Protein cargo of extracellular vesicles released by Methanobrevibacter smithii ALI (1 to 172 of 344)

Archaea, like bacteria, can shed membrane vesicles into their surroundings. Here vesicles were isolated from the culture supernatant of the human gut methanogen Methanobrevibacter smithii ALI, grown anaerobically in pure culture. Proteins were matched against Methanobrevibacter reference proteomes and a catalogue of gut archaeal genomes, so many entries are named after metagenome-assembled genomes and annotated only as hypothetical proteins.

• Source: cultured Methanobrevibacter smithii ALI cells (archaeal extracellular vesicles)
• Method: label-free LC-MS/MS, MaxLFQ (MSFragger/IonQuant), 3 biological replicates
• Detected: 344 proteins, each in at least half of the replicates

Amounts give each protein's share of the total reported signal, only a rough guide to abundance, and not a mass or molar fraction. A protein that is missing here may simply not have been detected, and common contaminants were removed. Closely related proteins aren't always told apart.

gene or accession	description	share (%)	seen in
GUT_GENOME143271_00667	hypothetical protein	9	3/3
GUT_GENOME282407_01295	hypothetical protein	4.1	3/3
GUT_GENOME092952_01330	hypothetical protein	3.3	3/3
GUT_GENOME092952_01055	hypothetical protein	3	3/3
GUT_GENOME143272_01188	hypothetical protein	2.7	3/3
GUT_GENOME065782_00469	hypothetical protein	2.6	3/3
GUT_GENOME143267_01616	hypothetical protein	2.4	3/3
GUT_GENOME094853_00744	hypothetical protein	2.3	3/3
BK798_05960	CoB--CoM heterodisulfide reductase subunit C	2.1	3/3
Msm_0999	Methyl viologen-reducing hydrogenase, alpha subunit, MvhA	1.6	3/3
BK798_07155	Methyl-viologen-reducing hydrogenase subunit delta	1.5	3/3
GUT_GENOME186805_01557	FO synthase subunit 2	1.4	3/3
GUT_GENOME170711_00729	hypothetical protein	1.4	3/3
GUT_GENOME267102_00762	hypothetical protein	1.3	3/3
GUT_GENOME267649_00337	hypothetical protein	1.2	3/3
METSMIALI_01038	Polymorphic outer membrane protein repeat (3 repeats)	1.1	3/3
GUT_GENOME143185_00639	hypothetical protein	1	3/3
GUT_GENOME160484_00531	hypothetical protein	1	3/3
BK798_00020	CoB--CoM heterodisulfide reductase iron-sulfur subunit A	0.9	3/3
GUT_GENOME043902_01504	hypothetical protein	0.86	3/3
GUT_GENOME143267_01805	hypothetical protein	0.86	3/3
Msm_1590	Adhesin-like protein	0.81	3/3
BK798_03745	CoB--CoM heterodisulfide reductase iron-sulfur subunit A	0.75	3/3
GUT_GENOME260946_00492	hypothetical protein	0.73	2/3
GUT_GENOME090367_00734	hypothetical protein	0.73	3/3
GUT_GENOME090306_01496	hypothetical protein	0.73	3/3
Msm_1116	Adhesin-like protein	0.72	3/3
Msm_1305	Adhesin-like protein	0.7	3/3
Msm_1306	Adhesin-like protein	0.69	3/3
Msm_1585	Adhesin-like protein	0.67	3/3
GUT_GENOME061699_00613	CoB--CoM heterodisulfide reductase subunit B	0.64	3/3
METSMIF1_03422	Polymorphic outer membrane protein repeat (3 repeats)	0.62	3/3
GUT_GENOME093033_01078	hypothetical protein	0.59	3/3
rps19e	Small ribosomal subunit protein eS19	0.58	3/3
GUT_GENOME121298_00690	hypothetical protein	0.55	3/3
mcrB	Methyl-coenzyme M reductase subunit beta	0.54	3/3
GUT_GENOME257036_01241	hypothetical protein	0.54	3/3
Msm_1117	Cobalamin biosynthesis protein N, CobN	0.5	3/3
BK798_07775	Coenzyme F420 hydrogenase subunit alpha	0.5	3/3
BK798_05900	Transglutaminase	0.5	3/3
Msm_0052	Adhesin-like protein	0.49	3/3
GUT_GENOME236870_01051	Tetrahydromethanopterin S-methyltransferase subunit E	0.44	2/3
GUT_GENOME174811_00714	hypothetical protein	0.44	3/3
Msm_1114	Adhesin-like protein	0.44	3/3
GUT_GENOME067904_01075	Methyl-coenzyme M reductase I subunit gamma	0.42	3/3
Msm_1016	Methyl-coenzyme M reductase subunit gamma	0.42	2/3
rpl5	Large ribosomal subunit protein uL5	0.42	3/3
atpA	A-type ATP synthase subunit A	0.41	3/3
mcrA	Methyl-coenzyme M reductase subunit alpha	0.41	3/3
GUT_GENOME267332_00917	hypothetical protein	0.4	3/3
BK798_07760	Coenzyme F420 hydrogenase subunit beta	0.38	3/3
BK798_00070	MBL fold metallo-hydrolase	0.37	3/3
GUT_GENOME051178_00489	hypothetical protein	0.36	3/3
Msm_1561	Hydroxymethylglutaryl-CoA synthase	0.35	3/3
GUT_GENOME212521_00155	hypothetical protein	0.34	3/3
GUT_GENOME089958_00494	hypothetical protein	0.32	3/3
rps4e	Small ribosomal subunit protein eS4	0.32	3/3
BK798_04980	Acetyl-CoA acetyltransferase	0.31	3/3
GUT_GENOME132205_00473	hypothetical protein	0.31	3/3
rps15	Small ribosomal subunit protein uS15	0.3	3/3
METSMIALI_00288	Putative methanogenesis marker 16 metalloprotein	0.3	3/3
METSMIF1_02804	Periplasmic copper-binding protein NosD beta helix domain-containing protein	0.3	3/3
BK798_00005	Replication protein A	0.29	3/3
METSMIF1_03531	Adhesin-like protein	0.29	3/3
BK798_00390	Glutamine synthetase	0.29	3/3
GUT_GENOME218725_01323	hypothetical protein	0.29	3/3
mch	Methenyltetrahydromethanopterin cyclohydrolase	0.29	3/3
GUT_GENOME066393_01516	hypothetical protein	0.28	3/3
GUT_GENOME103466_00566	hypothetical protein	0.28	3/3
BK798_00245	Acyltransferase	0.27	3/3
GUT_GENOME172482_00206	Elongation factor 1-alpha	0.27	3/3
fusA	Elongation factor 2	0.26	3/3
rpl1	Large ribosomal subunit protein uL1	0.26	3/3
GUT_GENOME092034_01330	hypothetical protein	0.26	3/3
mtrA	Tetrahydromethanopterin S-methyltransferase subunit A	0.26	3/3
BK798_03315	Putative snRNP Sm-like protein	0.25	2/3
atpC	A-type ATP synthase subunit C	0.25	3/3
GUT_GENOME143185_00679	hypothetical protein	0.25	3/3
atpB	A-type ATP synthase subunit B	0.25	3/3
rps17e	Small ribosomal subunit protein eS17	0.25	3/3
rps3	Small ribosomal subunit protein uS3	0.24	3/3
rps3ae	Small ribosomal subunit protein eS1	0.24	3/3
thrS	Threonine--tRNA ligase	0.24	3/3
BK798_01265	pyruvate synthase	0.24	3/3
GUT_GENOME260499_00399	hypothetical protein	0.24	3/3
Msm_1007	N5-methyl-tetrahydromethanopterin:coenzyme M methyltransferase, subunit H, MtrH	0.23	2/3
GUT_GENOME161705_00861	30S ribosomal protein S4	0.23	3/3
GUT_GENOME012788_01313	50S ribosomal protein L18	0.23	3/3
GUT_GENOME206112_00700	hypothetical protein	0.22	3/3
GUT_GENOME143258_01211	hypothetical protein	0.22	3/3
GUT_GENOME021825_00876	hypothetical protein	0.22	3/3
METSMIF1_02506	Adhesin-like protein	0.22	3/3
GUT_GENOME266824_00775	hypothetical protein	0.21	3/3
Msm_0049	F420-dependent NADP oxidoreductase, fno	0.21	3/3
BK798_00365	Formylmethanofuran dehydrogenase subunit A	0.21	3/3
BK798_02695	Carboxymuconolactone decarboxylase-like domain-containing protein	0.21	3/3
priL	DNA primase large subunit PriL	0.21	3/3
METSMIF1_02801	Polymorphic outer membrane protein repeat (3 repeats)	0.2	3/3
BK798_07150	F420-nonreducing hydrogenase	0.2	3/3
GUT_GENOME196478_00647	hypothetical protein	0.2	3/3
Msm_1111	Adhesin-like protein	0.2	3/3
Msm_0939	Pyruvate carboxylase, subunit B, PycB	0.2	3/3
Msm_0849	Molybdenum cofactor biosynthesis-related protein, MoaA	0.2	3/3
GUT_GENOME048728_00962	hypothetical protein	0.2	3/3
rps7	Small ribosomal subunit protein uS7	0.2	3/3
GUT_GENOME163126_00668	Orotate phosphoribosyltransferase	0.19	3/3
rps5	Small ribosomal subunit protein uS5	0.19	3/3
GUT_GENOME103380_00048	hypothetical protein	0.19	3/3
BK798_02550	CBS domain-containing protein	0.19	3/3
rpl3	Large ribosomal subunit protein uL3	0.19	3/3
rps2	Small ribosomal subunit protein uS2	0.18	3/3
GUT_GENOME160251_00541	hypothetical protein	0.18	3/3
METSMIF1_03421	Bacterial Ig-like domain-containing protein	0.18	3/3
mer	5,10-methylenetetrahydromethanopterin reductase	0.18	3/3
BK798_00665	Aminotransferase	0.18	3/3
pcn	DNA polymerase sliding clamp	0.17	3/3
Msm_0266	Adhesin-like protein	0.17	3/3
GUT_GENOME163212_00151	Adenosylhomocysteinase	0.17	3/3
guaAB	GMP synthase [glutamine-hydrolyzing] subunit B	0.17	3/3
GUT_GENOME109037_00147	ATP-dependent DNA helicase Hel308	0.17	3/3
GUT_GENOME065556_00387	hypothetical protein	0.17	2/3
GUT_GENOME196730_00380	DNA primase small subunit PriS	0.16	3/3
mtd	F420-dependent methylenetetrahydromethanopterin dehydrogenase	0.16	3/3
BK798_00490	Ribosome assembly protein YhbY	0.16	2/3
atpD	A-type ATP synthase subunit D	0.16	3/3
hmd	5,10-methenyltetrahydromethanopterin hydrogenase	0.16	3/3
fae-hps	Bifunctional enzyme Fae/Hps	0.16	3/3
metG	Methionine--tRNA ligase	0.16	3/3
METSMIF1_03585	Metallo-beta-lactamase domain protein	0.15	3/3
GUT_GENOME170537_00586	hypothetical protein	0.15	3/3
GUT_GENOME013047_00499	Arginine--tRNA ligase	0.15	3/3
Msm_0885	Adhesin-like protein	0.15	2/3
rps10	Small ribosomal subunit protein uS10	0.15	3/3
eif2b	Translation initiation factor 2 subunit beta	0.15	2/3
Msm_0559	Pyruvate:ferredoxin oxidoreductase, alpha subunit, PorA	0.15	3/3
tfb	Transcription initiation factor IIB	0.14	3/3
GUT_GENOME103553_01687	hypothetical protein	0.14	3/3
BK798_06190	deoxyribose-phosphate aldolase	0.14	3/3
METSMIALI_01336	Tungsten formylmethanofuran dehydrogenase, subunit E, FwdE	0.14	3/3
rpl14	Large ribosomal subunit protein uL14	0.14	3/3
BK798_07420	CBS domain-containing protein	0.14	3/3
BN522_01668	formylmethanofuran dehydrogenase	0.14	3/3
alaS	Alanine--tRNA ligase	0.13	2/3
rpl30	Large ribosomal subunit protein uL30	0.13	3/3
hcp	Hydroxylamine reductase	0.13	2/3
GUT_GENOME218272_01190	hypothetical protein	0.13	2/3
valS	Valine--tRNA ligase	0.13	3/3
GUT_GENOME254381_00528	hypothetical protein	0.13	3/3
GUT_GENOME052135_00855	hypothetical protein	0.12	3/3
METSMIF1_02482	Bacterial Ig-like domain-containing protein	0.12	3/3
GUT_GENOME064905_00434	NH(3)-dependent NAD(+) synthetase	0.12	3/3
ilvD	Dihydroxy-acid dehydratase	0.12	3/3
GUT_GENOME159774_01465	Thermosome subunit	0.12	3/3
carB	Carbamoyl phosphate synthase large chain	0.12	3/3
rpl15e	Large ribosomal subunit protein eL15	0.12	3/3
Msm_0550	Protein disulfide-isomerase, thioredoxin-related	0.11	3/3
ileS	Isoleucine--tRNA ligase	0.11	3/3
BK798_06010	ABC transporter substrate-binding protein	0.11	3/3
GUT_GENOME086463_01068	hypothetical protein	0.11	3/3
BK798_06025	ATPase BadF/BadG/BcrA/BcrD type domain-containing protein	0.11	3/3
Msm_1701	Digeranylgeranylglycerophospholipid reductase	0.11	3/3
rpl4	Large ribosomal subunit protein uL4	0.11	2/3
leuS	Leucine--tRNA ligase	0.11	3/3
argH	Argininosuccinate lyase	0.1	3/3
GUT_GENOME262640_00324	hypothetical protein	0.1	2/3
GUT_GENOME239592_00051	Methanol--corrinoid protein	0.1	2/3
secY	Protein translocase subunit SecY	0.1	3/3
BK798_06660	DNA-directed RNA polymerase	0.1	3/3
BK798_04415	CRISPR system Cms protein Csm2	0.1	3/3
GUT_GENOME047914_00279	Pyruvate carboxylase subunit A	0.1	2/3
BK798_04410	CRISPR system Cms endoribonuclease Csm3	0.099	3/3
aroA'	2-amino-3,7-dideoxy-D-threo-hept-6-ulosonate synthase	0.098	3/3

The top is dominated by uncharacterised hypothetical proteins, together with several adhesin-like proteins and polymorphic outer membrane protein repeat proteins, which are candidate surface-exposed proteins. Cytoplasmic methanogenesis enzymes such as heterodisulfide reductase, Mvh hydrogenase and methyl-coenzyme M reductase are also detected. They may be genuine cargo or may come from lysed cells in the preparation.